GYP5, GTPase-activating protein GYP5, Saccharomyces cerevisiae

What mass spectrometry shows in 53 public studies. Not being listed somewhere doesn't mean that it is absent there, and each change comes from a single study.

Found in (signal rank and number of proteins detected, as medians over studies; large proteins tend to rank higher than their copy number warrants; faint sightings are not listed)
cultured cells  no. 1700 of 3600 (48 studies, middle half 1500 to 2200)
colonies  no. 1400 of 2500 (1 study)

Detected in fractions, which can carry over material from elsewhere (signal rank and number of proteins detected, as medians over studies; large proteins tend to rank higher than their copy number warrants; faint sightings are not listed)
cultured cells, ER membranes, Rtn1 immunoisolation  no. 610 of 2300 (1 study)

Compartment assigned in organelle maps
cytosol  yeast cells

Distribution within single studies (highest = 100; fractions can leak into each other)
fractions of cultured cells: 50 kDa filter retentate 100, 30 kDa filter retentate 35, 100 kDa filter retentate 23

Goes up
wild-type Saccharomyces cerevisiae cells grown in SCD medium; tunicamycin (4 h) vs untreated: 3-fold (n=4)
soluble fraction of Saccharomyces cerevisiae cultures; 37 °C for 30 min then recovery at 25 °C vs 25 °C: 2.2-fold (n=3)
whole-cell homogenate of Saccharomyces cerevisiae (strain SSY122) cells grown in SCD medium; 8 mM DTT (2 h) vs untreated: 1.9-fold (n=3)
whole-cell homogenate of Saccharomyces cerevisiae (strain SSY122) cells grown in SCD medium; 2 ug/ml tunicamycin (3 h) vs untreated: 2.2-fold (n=3)
baker's yeast cells; FAS2 promoter and 5' UTR swap vs wild type: 1.8-fold (n=4)

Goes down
Saccharomyces cerevisiae cells; 2 h recovery vs YPE growth, wild type: 1.6-fold (n=3)
Saccharomyces cerevisiae BY4741 rrp6 deletion cells vs Saccharomyces cerevisiae BY4741 wild-type cells; rrp6 deletion vs wild type, both naive: 12-fold (n=4)

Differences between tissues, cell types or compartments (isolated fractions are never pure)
Saccharomyces cerevisiae cells expressing Elo3 bait grown in SCD complete medium; Elo3-isolated ER membranes vs whole cell lysate: 1.4-fold higher (n=3)
Saccharomyces cerevisiae cells expressing Rtn1 bait grown in SCD complete medium; Rtn1-isolated ER membranes vs whole cell lysate: 1.5-fold higher (n=3)

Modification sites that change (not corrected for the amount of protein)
S107 phosphorylation (Q12344): Saccharomyces cerevisiae BY4741 cells; starvation vs exponential growth: 23-fold higher (n=2)
S108 phosphorylation (Q12344): Saccharomyces cerevisiae BY4741 cells; starvation vs exponential growth: 21-fold higher (n=2)
S157 phosphorylation (Q12344): Saccharomyces cerevisiae BY4741 cells; starvation vs exponential growth: 2.6-fold lower (n=2)
S247 phosphorylation (Q12344): Saccharomyces cerevisiae wild-type cells grown in synthetic dextrose complete medium; nitrogen starvation vs exponential growth, wild type: 1.9-fold lower (n=6)
S25 phosphorylation (Q12344): Saccharomyces cerevisiae BY4741 cells; starvation vs exponential growth: 2-fold higher (n=2)
S269 phosphorylation (Q12344): Saccharomyces cerevisiae BY4741 cells; starvation vs exponential growth: 2.6-fold higher (n=2)
S370 phosphorylation (Q12344): Saccharomyces cerevisiae wild-type cells grown in synthetic dextrose complete medium; nitrogen starvation vs exponential growth, wild type: 6.1-fold lower (n=6)
S56 phosphorylation (Q12344): Saccharomyces cerevisiae BY4741 cells; starvation vs exponential growth: 2.2-fold higher (n=2)
S802 phosphorylation (Q12344): Saccharomyces cerevisiae wild-type cells grown in synthetic dextrose complete medium; nitrogen starvation vs exponential growth, wild type: 1.6-fold higher (n=6)
S819 phosphorylation (Q12344): Saccharomyces cerevisiae cells grown in synthetic dextrose complete medium; rapamycin for 1 h vs untreated, in npr1 deletion cells: 1.9-fold lower (n=3)
S819 phosphorylation (Q12344): Saccharomyces cerevisiae wild-type cells grown in synthetic dextrose complete medium; nitrogen starvation vs exponential growth, wild type: 3.9-fold lower (n=6)
S834 phosphorylation (Q12344): Saccharomyces cerevisiae cells grown in SD medium; 8 days of starvation vs exponential growth, both untreated: quantified only in exponential untreated (n=3)
S834 phosphorylation (Q12344): Saccharomyces cerevisiae cells grown in SD medium; heat shock vs exponential growth, both untreated: quantified only in exponential untreated (n=3)
S834 phosphorylation (Q12344): Saccharomyces cerevisiae wild-type cells grown in synthetic dextrose complete medium; nitrogen starvation vs exponential growth, wild type: 1.8-fold higher (n=6)
S84 phosphorylation (Q12344): Saccharomyces cerevisiae cells grown in SD medium; 8 days of starvation vs exponential growth, both untreated: quantified only in day 8 untreated (n=3)